**Hemerythrin domain-containing protein (PA14_36520) in Pseudomonas aeruginosa [A0A0H2ZAM9]**

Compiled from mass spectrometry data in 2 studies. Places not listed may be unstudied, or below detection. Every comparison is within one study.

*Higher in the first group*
Pseudomonas aeruginosa PA14 liquid cultures | 6 h vs 1 h of growth | 2.5-fold (n=4)

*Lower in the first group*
Pseudomonas aeruginosa UCBPP-PA14 cells in MOPS minimal medium | transition to carbon starvation (immediately after switch) vs 48 h nitrogen starvation | 1.6-fold (n=4)
Pseudomonas aeruginosa UCBPP-PA14 cells in MOPS minimal medium | nutrient-replete growth vs 48 h nitrogen starvation | 780-fold (n=4)